Title: Rattus norvegicus Ints10 (Integrator complex subunit 10)

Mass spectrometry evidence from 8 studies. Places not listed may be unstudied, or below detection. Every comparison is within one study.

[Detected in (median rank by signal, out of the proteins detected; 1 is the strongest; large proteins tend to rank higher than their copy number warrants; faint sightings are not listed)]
R28 cells [no. 1400 of 4200 (1 study)]
heart primordium [no. 2700 of 7200 (1 study)]
prostate [no. 2400 of 3900 (1 study)]
primitive heart tube [no. 3300 of 7100 (1 study)]
INS-1E cells [no. 4000 of 10000 (1 study)]
NR8383 cells [no. 3500 of 6000 (1 study)]
bone marrow mesenchymal stromal cells [no. 3900 of 7300 (1 study)]

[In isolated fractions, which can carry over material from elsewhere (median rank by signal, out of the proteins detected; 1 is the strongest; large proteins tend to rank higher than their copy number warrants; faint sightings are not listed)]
INS-1E cells, nucleus [no. 1400 of 9300 (1 study)]
INS-1E cells, membranes [no. 2400 of 9300 (1 study)]

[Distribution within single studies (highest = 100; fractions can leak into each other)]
fractions of INS-1E cells: nucleus 100, membranes 33, whole 16, cytoplasm 3

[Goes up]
membrane-enriched fraction of rat L6 myoblast cell line differentiated into myotubes; 3 days of differentiation vs undifferentiated myoblasts: 1.3x (n=3)
neonatal rat ventricular myocytes in culture; Tbx18 transduction vs GFP transduction: 1.3x (n=5)

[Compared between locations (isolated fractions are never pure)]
Rattus norvegicus INS-1E cells; cytoplasm vs total lysate: 6.3x lower (n=3)
Rattus norvegicus INS-1E cells; membrane fraction vs total lysate: 1.7x higher (n=3)
Rattus norvegicus INS-1E cells; nucleus vs total lysate: 5.7x higher (n=3)